# At5g48800 – BTB/POZ domain-containing protein At5g48800, Arabidopsis thaliana [Q9FKB6]

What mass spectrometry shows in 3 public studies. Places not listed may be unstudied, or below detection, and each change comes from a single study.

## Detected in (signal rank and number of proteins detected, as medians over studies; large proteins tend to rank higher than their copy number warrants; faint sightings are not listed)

• whole plant: rank 4400 of 10000 (1 study)

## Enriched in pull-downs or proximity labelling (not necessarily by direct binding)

• YFP-RH3 pull-down vs untransformed control, Pst DC3000 hrcC- inoculated, in anti-GFP pull-downs from leaves of adult Arabidopsis thaliana plants inoculated with Pseudomonas syringae pv. tomato DC3000 hrcC-: quantified only in RH3 hrcC- (n=3)
• YFP-RH3 pull-down vs untransformed control, Pst DC3000 (HopZ1a) inoculated, in anti-GFP pull-downs from leaves of adult Arabidopsis thaliana plants inoculated with Pseudomonas syringae pv. tomato DC3000 (HopZ1a): quantified only in RH3 HopZ1a (n=3)
• NRL5-miniTurbo pull-down vs promoter-only YFP-miniTurbo, both on control plates, in miniTurbo proximity-labelling pull-downs from Arabidopsis thaliana seedlings: 4.7× (n=6)
• NRL5-miniTurbo pull-down vs promoter-only YFP-miniTurbo, both under low water potential, in miniTurbo proximity-labelling pull-downs from Arabidopsis thaliana seedlings: 5.2× (n=4)
• NRL5 P335L-miniTurbo pull-down vs promoter-only YFP-miniTurbo, both on control plates, in miniTurbo proximity-labelling pull-downs from Arabidopsis thaliana seedlings: 5.2× (n=6)